**Serine/threonine-protein kinase PLK2 (PLK2), Homo sapiens**

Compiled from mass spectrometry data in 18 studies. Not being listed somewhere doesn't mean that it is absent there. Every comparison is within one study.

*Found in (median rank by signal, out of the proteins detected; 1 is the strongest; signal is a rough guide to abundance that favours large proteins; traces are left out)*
transplanted colon organoids [#1400 of 4700 (1 study)]
C-33 A cells [#950 of 1400 (1 study)]
MD55A3 cells [#3200 of 7700 (1 study)]
prostate cancer cells [#2500 of 4500 (2 studies, 1100 to 3900)]
colorectal tumor [#4100 of 10000 (1 study)]
kidney tubular epithelial cells [#5500 of 9200 (1 study)]
IMR-90 cells [#5600 of 8800 (1 study)]
HT-1080 cells [#5800 of 8900 (1 study)]

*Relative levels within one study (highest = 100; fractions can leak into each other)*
BT-549 cells 100, HCC1954 cells 49, HCC1937 cells 47, HCC70 cells 43, down to SK-BR-3 cells 34
CAL-51 cells 100, MCF7 cells 81, HCC1419 cells 74, BT-20 cells 61, down to SUM149PT cells 40
BT-549 cells 100, MDA-MB-468 cells 72, HCC2157 cells 63, HCC1599 cells 57, down to SUM185PE cells 47

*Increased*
human A549 cells; NS1 G184R vs NS1 G184 virus (dsRNA-binding mutant, F103/M106 background): quantified only in dsRBD mutant FM G184R (n=6)
human HT-1080 fibrosarcoma cells; elesclomol with CuCl2 vs vehicle (DMSO): 5.3-fold (n=3)
human HT-1080 cells; NCGC-6782 (1 µM, 24 h) vs DMSO: 6.2-fold (n=4)
human Huh7 hepatoma cells; 10 mM FAC with copper vs 10 mM FAC alone: 1.6-fold (n=4)
human IMR90 lung fibroblasts; 8 uM Bortezomib (4 h) vs untreated, proliferative cells: 2.3-fold (n=4)
human IMR90 lung fibroblasts; 8 uM Bortezomib (4 h) vs untreated, senescent cells: 4.6-fold (n=4)
human K029A melanoma cells; chronic BRAF-inhibitor resistant vs parental, both DMSO-treated: 1.7-fold (n=3)
human SH-SY5Y neuroblastoma cells; differentiation for 10 days vs undifferentiated, wild type: quantified only in WT differentiated 10 (n=3)

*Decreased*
human RPE1 cells arrested in G1 with palbociclib; enlarged cells vs contact-inhibited cells, both in palbociclib for 6 days: 1.9-fold (n=3)

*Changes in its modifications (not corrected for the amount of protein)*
T432 phosphorylation (Q9NYY3): human RPE1 epithelial cells; DYRK1B-SFB overexpression (doxycycline, 36 h) vs DYRK1B control line: 1.8-fold higher (n=2)